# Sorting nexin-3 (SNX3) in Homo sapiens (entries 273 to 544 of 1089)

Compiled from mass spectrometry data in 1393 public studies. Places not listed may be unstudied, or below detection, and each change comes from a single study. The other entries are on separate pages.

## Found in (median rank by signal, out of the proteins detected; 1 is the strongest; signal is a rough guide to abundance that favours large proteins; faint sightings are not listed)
- induced hepatocytes | rank 1200 of 5900 (1 study)
- glioblastoma tumor | rank 850 of 3100 (1 study)
- skin-derived mast cells | rank 970 of 4100 (1 study)
- medulloblastoma | rank 1300 of 7700 (2 studies, 930 to 1700)
- colorectal tumor | rank 1100 of 5100 (4 studies, 840 to 1600)
- thyroid gland | rank 960 of 4000 (3 studies, 490 to 1100)
- endothelial cells | rank 780 of 2700 (2 studies, 400 to 1200)
- MEG-01 cells | rank 1300 of 7300 (2 studies)
- HFFF-TERT fibroblasts | rank 1300 of 6900 (2 studies, 1200 to 1300)
- high-grade glioma | rank 910 of 3500 (2 studies, 750 to 1100)
- MNT-1 cells | rank 1200 of 5800 (2 studies, 650 to 1700)
- monocyte-derived mature dendritic cells (Homo sapiens with Human alphaherpesvirus 2) | rank 960 of 3900 (1 study)
- NUGC-4 cells | rank 750 of 2300 (1 study)
- mitral valve | rank 670 of 1900 (2 studies, 520 to 820)
- ACHN cells | rank 910 of 3400 (1 study)
- hippocampus | rank 1000 of 4100 (4 studies, 660 to 1200)
- SK-HEP-1 cells | rank 940 of 3600 (1 study)
- OE19 cells | rank 890 of 3200 (1 study)
- AC16 cells (Homo sapiens with Severe acute respiratory syndrome coronavirus 2) | rank 1000 of 4400 (1 study)
- HL-60 cells | rank 1100 of 4800 (4 studies, 580 to 3700)
- kidney cortex | rank 1100 of 4600 (2 studies, 1000 to 1100)
- MDA-MB-436 cells | rank 630 of 1600 (1 study)
- ML-2 cells | rank 1200 of 5800 (1 study)
- pleura | rank 1200 of 5500 (1 study)
- cortical neurons | rank 730 of 2200 (1 study)
- gastric tumor tissue immune cells | rank 640 of 1600 (1 study)
- pluripotent stem cells | rank 1200 of 5600 (1 study)
- myoblasts | rank 820 of 2700 (2 studies, 690 to 940)
- ChiPS4 cells | rank 980 of 3900 (1 study)
- IGROV1 cells | rank 1100 of 5200 (1 study)
- Caco-2 cells | rank 1100 of 4500 (5 studies, 710 to 1900)
- Huh7 cells | rank 1300 of 7000 (12 studies, middle half 1100 to 1900)
- SH-SY5Y cells | rank 1300 of 7100 (15 studies, middle half 880 to 1900)
- DKFZ-BT40 cells | rank 1200 of 5600 (1 study)
- HEK293 cells | rank 1200 of 5900 (48 studies, middle half 1000 to 1600)
- mature monocyte-derived dendritic cells (Homo sapiens with human herpesvirus 1) | rank 980 of 3800 (1 study)
- premotor cortex | rank 970 of 3700 (1 study)
- bone marrow | rank 990 of 3800 (2 studies, 800 to 1200)
- PANC-1 and stellate cell co-culture | rank 750 of 2200 (1 study)
- HEL92.1.7 cells | rank 1200 of 5800 (1 study)
- Ishikawa cells | rank 1200 of 5400 (2 studies, 1100 to 1200)
- KARPAS-45 cells | rank 930 of 3400 (1 study)
- parietal cortex | rank 970 of 3700 (1 study)
- skin tumor | rank 1300 of 6500 (1 study)
- HFF-1 cells (Homo sapiens with Monkeypox virus) | rank 880 of 3000 (1 study)
- brainstem organoids | rank 880 of 3000 (1 study)
- epidermis of skin equivalent | rank 970 of 3700 (1 study)
- H226 cells | rank 900 of 3100 (1 study)
- frontal cortex | rank 980 of 3700 (5 studies, 800 to 1700)
- RS4;11 cells | rank 1200 of 5800 (1 study)
- WM-266-4 cells | rank 800 of 2500 (1 study)
- meibomian gland carcinoma cells | rank 990 of 3800 (1 study)
- mesenchymal stem cells | rank 1200 of 5100 (4 studies, 500 to 1900)
- epidermal keratinocytes | rank 880 of 2900 (3 studies, 760 to 2000)
- RKO cells | rank 1200 of 5200 (9 studies, middle half 1100 to 1600)
- PLB-985 cells | rank 1200 of 5900 (1 study)
- H9 embryonic stem cells | rank 1100 of 4600 (1 study)
- RC-K8 cells | rank 1400 of 7800 (1 study)
- MM.1S cells | rank 1200 of 5600 (8 studies, middle half 990 to 1600)
- LOUCY cells | rank 980 of 3600 (1 study)
- skeletal muscle fibers | rank 810 of 2400 (2 studies, 730 to 880)
- pancreatic cancer cell lines | rank 970 of 3500 (1 study)
- A375 cells | rank 1300 of 5900 (14 studies, middle half 880 to 1900)
- GAMG cells | rank 1400 of 7000 (2 studies, 980 to 1700)
- glomerulus | rank 700 of 1800 (5 studies, 440 to 1700)
- kidney tubular epithelial cells | rank 1600 of 9200 (1 study)
- bone marrow leukemic blasts | rank 760 of 2200 (1 study)
- tumor | rank 1300 of 6200 (1 study)
- NCI-H1975 cells | rank 1200 of 5500 (2 studies, 440 to 2000)
- colon | rank 1100 of 4400 (6 studies, 580 to 1400)
- 1321N1 cells | rank 1700 of 11000 (1 study)
- interventricular septum | rank 1200 of 5400 (1 study)
- UMRC-2 cells | rank 810 of 2400 (1 study)
- LP-1 cells | rank 1500 of 8100 (1 study)
- colon goblet cells | rank 1400 of 6800 (1 study)
- distal colon | rank 660 of 1600 (1 study)
- bone marrow mesenchymal stem cells | rank 1000 of 4000 (3 studies, 360 to 1900)
- coronary artery | rank 490 of 880 (1 study)
- SQ20B cells | rank 940 of 3200 (1 study)
- HCT-15 cells | rank 1300 of 5900 (2 studies, 570 to 2000)
- pancreatic tumor epithelium | rank 940 of 3200 (1 study)
- RPE1 cells | rank 1000 of 3800 (4 studies, 410 to 1200)
- ventricular zone | rank 850 of 2600 (1 study)
- A549 cells (Homo sapiens with Influenza A virus) | rank 1400 of 7100 (4 studies, 1100 to 3000)
- tonsil | rank 1200 of 5000 (1 study)
- honeycomb cyst airway | rank 990 of 3500 (1 study)
- dental pulp stem cells | rank 1100 of 4400 (1 study)
- A431/CCKBR cells | rank 990 of 3500 (1 study)
- patient-derived glioblastoma cells | rank 1100 of 4100 (1 study)
- luminal progenitor cells | rank 1300 of 5800 (1 study)
- left ventricle | rank 1200 of 5000 (5 studies, 740 to 1500)
- MDA-MB-231 cells | rank 1100 of 4300 (38 studies, middle half 880 to 1300)
- LPS141 cells | rank 1400 of 6600 (1 study)
- KURAMOCHI cells | rank 1200 of 5100 (1 study)
- epithelium overlying fibroblastic foci | rank 850 of 2500 (1 study)
- UM-UC-3 cells | rank 1100 of 4100 (2 studies, 940 to 1200)
- LNCaP cells | rank 1300 of 6000 (7 studies, 880 to 3300)
- HT-29 cells | rank 1500 of 7500 (5 studies, 1100 to 2100)
- pancreatic cancer cells | rank 1400 of 7000 (2 studies)
- AML cells | rank 1300 of 5800 (4 studies, 720 to 2200)
- pericytes | rank 1400 of 6500 (1 study)
- KG-1a cells | rank 1300 of 6000 (1 study)
- trophectoderm-like cells | rank 1600 of 8600 (1 study)
- hepatic stellate cells | rank 1400 of 6400 (1 study)
- ME-1 cells | rank 1300 of 5800 (1 study)
- exocrine pancreas | rank 1300 of 5800 (2 studies, 1200 to 1400)
- cerebral organoids | rank 1300 of 5700 (8 studies, middle half 1100 to 1500)
- proximal colon | rank 670 of 1600 (1 study)
- OVCAR-8 cells | rank 1300 of 6000 (3 studies, 580 to 2700)
- T-REx-293 cells | rank 1400 of 7100 (2 studies, 1100 to 1800)
- Jurkat cells | rank 1300 of 5600 (19 studies, middle half 990 to 1400)
- low-grade serous ovarian carcinoma cell lines | rank 1300 of 5500 (1 study)
- BT-474 cells | rank 1300 of 5800 (4 studies, 530 to 1900)
- Kasumi-1 cells | rank 1200 of 4500 (3 studies, 1000 to 1200)
- ALL-SIL cells | rank 990 of 3300 (1 study)
- lung tumor | rank 1200 of 4700 (5 studies, 650 to 1800)
- bone marrow stromal stem cells | rank 1100 of 3700 (1 study)
- cardiac microtissue | rank 1000 of 3300 (1 study)
- ovary | rank 1000 of 3600 (2 studies, 990 to 1100)
- ovarian carcinoma | rank 1200 of 4400 (1 study)
- OVCAR-3 cells | rank 1600 of 8700 (2 studies, 1300 to 2000)
- lung alveoli | rank 720 of 1700 (1 study)
- mature scar | rank 660 of 1400 (1 study)
- temporal lobe | rank 1100 of 3800 (1 study)
- jejunal enterocytes | rank 1400 of 6200 (1 study)
- Caki-1 cells | rank 930 of 2800 (2 studies, 780 to 1100)
- tumor interstitial fluid | rank 830 of 2200 (1 study)
- femoral artery | rank 1100 of 3600 (1 study)
- MDA-MB-415 cells | rank 1100 of 4000 (1 study)
- ascending colon | rank 840 of 2300 (1 study)
- OECM-1 cells | rank 1400 of 6700 (1 study)
- SW620 cells | rank 1400 of 6700 (4 studies, 750 to 1800)
- 451Lu cells | rank 1100 of 4000 (1 study)
- endometrial stromal cells | rank 630 of 1300 (1 study)
- occipital cortex | rank 1100 of 3800 (1 study)
- SK-N-BE(2) cells | rank 1400 of 6600 (2 studies, 360 to 2500)
- iPSC-derived neurons | rank 1500 of 6900 (5 studies, 600 to 2900)
- adipose-derived stem cells | rank 990 of 3100 (1 study)
- lung microvascular endothelial cells | rank 1200 of 4600 (1 study)
- teratoma | rank 1000 of 3400 (1 study)
- A1847 cells | rank 1200 of 4400 (1 study)
- iPSC-derived dopaminergic neurons | rank 1700 of 8800 (1 study)
- MDA-MB-231-LM2 cells | rank 1300 of 5600 (1 study)
- C1R cells | rank 850 of 2200 (1 study)
- HCT116 cells | rank 1300 of 5400 (32 studies, middle half 1100 to 1800)
- MKN45 cells | rank 890 of 2400 (1 study)
- 22Rv1 cells | rank 1300 of 5100 (9 studies, middle half 1100 to 1700)
- BT40 cells | rank 1200 of 4600 (1 study)
- HK-2 cells (Homo sapiens with Severe acute respiratory syndrome coronavirus 2) | rank 1200 of 4300 (1 study)
- HAP1 cells | rank 1500 of 7000 (10 studies, middle half 1100 to 2000)
- cardiac organoids | rank 1300 of 5200 (2 studies, 1100 to 1500)
- AML blasts | rank 1400 of 5800 (2 studies, 1300 to 1500)
- MCF7 cells | rank 1200 of 4700 (29 studies, middle half 780 to 1800)
- RPMI-8226 cells | rank 1300 of 4900 (3 studies, 920 to 2500)
- H4 neuroglioma cells | rank 1100 of 3500 (1 study)
- podocytes | rank 940 of 2700 (2 studies, 640 to 1200)
- DLD-1 cells | rank 1100 of 3800 (9 studies, middle half 1100 to 1300)
- SW48 cells | rank 1100 of 3400 (1 study)
- CCRF-CEM cells | rank 1100 of 3600 (1 study)
- visceral adipose tissue | rank 870 of 2300 (3 studies, 620 to 1100)
- SK-BR-3 cells | rank 1400 of 5600 (3 studies, 1000 to 1700)
- DKFZ-BT66 cells | rank 1400 of 5700 (1 study)
- Calu-3 cells | rank 1600 of 7400 (2 studies, 750 to 2400)
- iPSC-derived cardiomyocytes | rank 1400 of 6000 (7 studies, 470 to 2500)
- A549 cells (Homo sapiens with Influenza B virus) | rank 1300 of 5300 (1 study)
- JSQ-3 cells | rank 1100 of 3300 (1 study)
- skin | rank 1100 of 3400 (10 studies, middle half 970 to 1500)
- WPMY-1 cells | rank 1000 of 3100 (1 study)
- H1975 cells | rank 1000 of 3000 (1 study)
- 786-O cells | rank 740 of 1600 (3 studies, 270 to 1000)
- OV231 cells | rank 1600 of 7200 (1 study)
- terminal ileum | rank 720 of 1500 (1 study)
- small airway | rank 950 of 2600 (1 study)
- dermal microvascular endothelial cells | rank 1500 of 6700 (2 studies, 620 to 2400)
- olfactory mucosa | rank 1100 of 3300 (1 study)
- kidney tubulointerstitium | rank 1500 of 6800 (1 study)
- breast tumor | rank 1100 of 3700 (8 studies, middle half 830 to 1600)
- MRC-5 cells (Homo sapiens with Simian adenovirus Y25 with Severe acute respiratory syndrome coronavirus 2) | rank 1400 of 5900 (1 study)
- HEK293T cells | rank 1400 of 5400 (41 studies, middle half 930 to 2000)
- Hs 766T cells | rank 910 of 2400 (2 studies, 890 to 930)
- small intestine epithelium | rank 550 of 890 (1 study)
- A549 cells | rank 1500 of 6200 (30 studies, middle half 1200 to 1800)
- iPSC-derived cardiac cells | rank 1500 of 6800 (1 study)
- MDA-MB-468 cells | rank 1400 of 5600 (5 studies, 900 to 2000)
- HGEK-16 gingival keratinocytes (Homo sapiens with Aggregatibacter aphrophilus with Aggregatibacter actinomycetemcomitans) | rank 1100 of 3300 (1 study)
- U937 cells | rank 1400 of 5400 (6 studies, 400 to 2900)
- MUTZ-3 cells | rank 1200 of 4200 (1 study)
- lymphoma cell lines | rank 1800 of 9100 (1 study)
- naive pluripotent stem cells | rank 1200 of 4300 (1 study)
- NCI-H292 cells | rank 860 of 2000 (1 study)
- MelJuSo cells | rank 1400 of 5000 (2 studies, 1000 to 1700)
- OKF6/TERT1 cells | rank 1200 of 4100 (1 study)
- sputum | rank 900 of 2200 (2 studies, 730 to 1100)
- NCI-H929 cells | rank 1800 of 8500 (1 study)
- prefrontal cortex | rank 1400 of 5000 (2 studies, 670 to 2100)
- gingival crevicular fluid (Homo sapiens with microbial community) | rank 950 of 2500 (1 study)
- monocytes (Homo sapiens with Zika virus) | rank 1000 of 2800 (1 study)
- adipocytes | rank 1200 of 3700 (2 studies, 480 to 1900)
- bone marrow mesenchymal progenitor cells | rank 1100 of 3500 (1 study)
- intrahepatic cholangiocarcinoma cell lines | rank 1000 of 2700 (1 study)
- Caki-2 cells | rank 1100 of 3300 (1 study)
- osteoblasts | rank 1600 of 7100 (1 study)
- midbrain organoids | rank 1500 of 6300 (1 study)
- HaCaT cells | rank 1600 of 7100 (4 studies, 1400 to 2000)
- peripheral blood leukemia cells | rank 1500 of 5600 (3 studies, 1000 to 1500)
- TT cells | rank 1800 of 8100 (1 study)
- HGEK-16 gingival keratinocytes (Homo sapiens with Aggregatibacter aphrophilus) | rank 1100 of 3300 (1 study)
- neural stem cells | rank 1800 of 8400 (2 studies, 1600 to 2000)
- epidermis | rank 930 of 2200 (2 studies)
- JJN-3 cells | rank 1800 of 8400 (1 study)
- air-liquid interface bronchial epithelial cultures (Homo sapiens with Rhinovirus C) | rank 860 of 1900 (1 study)
- neuroblastoma cells | rank 1200 of 3800 (1 study)
- muscle-tendon tissue | rank 1100 of 3000 (1 study)
- thoracic aorta | rank 1600 of 6800 (1 study)
- retinal pigment epithelium | rank 1700 of 7100 (1 study)
- HFFF2 cells (Homo sapiens with Human betaherpesvirus 5) | rank 1600 of 6800 (1 study)
- epithelial cells | rank 1100 of 2900 (1 study)
- T24 cells | rank 1500 of 5700 (3 studies, 1100 to 3100)
- breast | rank 1000 of 2600 (5 studies, 520 to 1300)
- cytotrophoblast progenitor cells | rank 1100 of 2900 (1 study)
- HBEC3-KT cells | rank 1400 of 4600 (1 study)
- Burkitt lymphoma tumor | rank 1400 of 4900 (1 study)
- Expi293F cells | rank 1200 of 3400 (1 study)
- heart | rank 1200 of 3500 (4 studies, 840 to 1300)
- Caco-2 cells (Homo sapiens with Severe acute respiratory syndrome coronavirus 2) | rank 1400 of 5100 (4 studies, 980 to 1800)
- Huh7 xenograft tumor (Homo sapiens with Mus musculus) | rank 1300 of 4400 (1 study)
- peripheral blood AML blasts | rank 1500 of 5500 (1 study)
- PEO1 cells | rank 1600 of 6300 (1 study)
- KMS-34 cells | rank 1400 of 4700 (1 study)
- temporal artery | rank 1300 of 4200 (1 study)
- P12-ICHIKAWA cells | rank 1200 of 3300 (1 study)
- induced pluripotent stem cells | rank 1700 of 7300 (17 studies, middle half 1200 to 2200)
- fibroblasts (Homo sapiens with human cytomegalovirus) | rank 1600 of 6600 (1 study)
- SCC-25 cells | rank 1200 of 3300 (1 study)
- HT-1080 cells | rank 1400 of 5000 (5 studies, 550 to 1800)
- skeletal muscle | rank 1100 of 2700 (11 studies, middle half 910 to 1400)
- alveolar type 2 epithelial cells | rank 1000 of 2600 (1 study)
- cultured cancer cells | rank 1900 of 8300 (1 study)
- olfactory bulb | rank 1100 of 3000 (2 studies, 970 to 1300)
- SNU-C5 cells (Homo sapiens with Escherichia coli) | rank 2000 of 9100 (1 study)
- T47D cells | rank 1300 of 4300 (8 studies, middle half 990 to 1600)
- peripheral blood leukocytes | rank 1300 of 4100 (1 study)
- CD34+ bone marrow cells | rank 1300 of 4100 (1 study)
- SNU-C5 cells | rank 1800 of 8000 (1 study)
- H1944 cells | rank 1100 of 2700 (1 study)
- cartilage chondrocytes | rank 1100 of 3100 (1 study)
- Ramos cells | rank 1400 of 4500 (5 studies, 1000 to 1700)
- colon submucosa/wall | rank 1100 of 3000 (1 study)
- pancreas | rank 1500 of 5400 (4 studies, 1200 to 1600)
- transplanted colon organoids | rank 1400 of 4700 (1 study)
- cultured breast cell line | rank 1700 of 6900 (1 study)
- macrophages | rank 1200 of 3600 (2 studies, 550 to 1900)
- soleus muscle | rank 1400 of 4700 (2 studies, 1300 to 1600)
- Huh7 cells (Homo sapiens with Poliovirus) | rank 880 of 1800 (1 study)
- SCC61 cells | rank 1200 of 3300 (1 study)
- BeWo b30 cells | rank 1300 of 4000 (1 study)
- TEX cells | rank 1700 of 6800 (1 study)
- OVSAHO cells | rank 1500 of 5000 (1 study)
- sonicate fluid | rank 1100 of 2700 (1 study)
- HBLAK cells | rank 1000 of 2400 (1 study)
- urinary bladder | rank 1400 of 4600 (1 study)
- C-28/I2 cells | rank 1300 of 3800 (1 study)
- NCH82 cells | rank 1100 of 2600 (1 study)
- 2102Ep cells | rank 1200 of 3200 (1 study)
- iPSC-derived midbrain progenitor cells | rank 1700 of 6700 (1 study)
- MCF10A cells | rank 1400 of 4500 (10 studies, middle half 1300 to 1500)
- monocytes | rank 1100 of 2900 (4 studies, 750 to 1500)
- LN-229 cells | rank 1100 of 2900 (1 study)
- MOLT-16 cells | rank 1200 of 3400 (1 study)
- SK-N-SH cells (Homo sapiens with Severe acute respiratory syndrome coronavirus 2) | rank 1400 of 4600 (1 study)
- cortical plate | rank 1100 of 2600 (1 study)
- HSMM-C3 cells | rank 1400 of 4100 (1 study)